**Trypanosoma cruzi C4B63_43g142 – Putative mitochondrial structure specific endonuclease I (SSE-1)**

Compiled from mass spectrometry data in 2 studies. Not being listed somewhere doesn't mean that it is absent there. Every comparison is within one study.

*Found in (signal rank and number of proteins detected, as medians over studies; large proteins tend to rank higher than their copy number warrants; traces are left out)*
cultured cells; no. 1000 of 3200 (1 study)
cultured cells (Trypanosoma cruzi with Rattus norvegicus); no. 1100 of 3100 (1 study)
trypomastigotes; no. 930 of 2300 (1 study)

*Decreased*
cell-derived trypomastigotes vs epimastigotes [Trypanosoma cruzi Sylvio X10 cell culture-derived trypomastigotes from infected H9-C2 cardiomyocyte cultures vs Trypanosoma cruzi Sylvio X10 epimastigotes from axenic culture]: 1.8× (n=4)